Title: Oryza sativa RCABP69 (Chlorophyll a-b binding protein, chloroplastic) [Q6Z411]

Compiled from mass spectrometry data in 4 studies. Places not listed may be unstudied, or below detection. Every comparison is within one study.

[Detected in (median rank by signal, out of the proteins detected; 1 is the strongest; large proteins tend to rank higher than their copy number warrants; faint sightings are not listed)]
  leaf: no. 46 of 1300 (3 studies, 29 to 140)
  shoot: no. 89 of 4300 (1 study)
  shoot (Oryza sativa with Rhizoctonia solani): no. 89 of 4300 (1 study)
  leaf (Oryza sativa with Schizotetranychus oryzae): no. 100 of 510 (1 study)

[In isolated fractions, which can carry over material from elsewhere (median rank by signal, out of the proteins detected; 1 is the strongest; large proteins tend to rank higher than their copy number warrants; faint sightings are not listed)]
  shoot, extracellular vesicles (Oryza sativa with Rhizoctonia solani): no. 51 of 3300 (1 study)
  shoot, extracellular vesicles: no. 87 of 3900 (1 study)

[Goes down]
  Schizotetranychus oryzae infestation vs control [leaves of greenhouse-grown Oryza sativa cv. Nipponbare plants]: 1.8x (n=3)